# Probable acyl-CoA dehydrogenase FadE8 (fadE8), Mycobacterium tuberculosis

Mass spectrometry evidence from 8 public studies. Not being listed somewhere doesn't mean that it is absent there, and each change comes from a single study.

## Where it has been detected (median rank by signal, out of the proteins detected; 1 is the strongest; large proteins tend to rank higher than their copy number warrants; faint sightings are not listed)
- cultured cells: rank 710 of 2100 (7 studies, 480 to 1200)

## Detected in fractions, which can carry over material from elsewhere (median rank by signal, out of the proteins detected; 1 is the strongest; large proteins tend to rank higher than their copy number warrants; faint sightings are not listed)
- cultured cells, inner membrane domain: rank 140 of 570 (1 study)

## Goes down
- cell lysate of Mycobacterium tuberculosis clinical isolate S169 cultures | acid stress pH 4.5 vs pH 6.5 | 2.5-fold (n=3)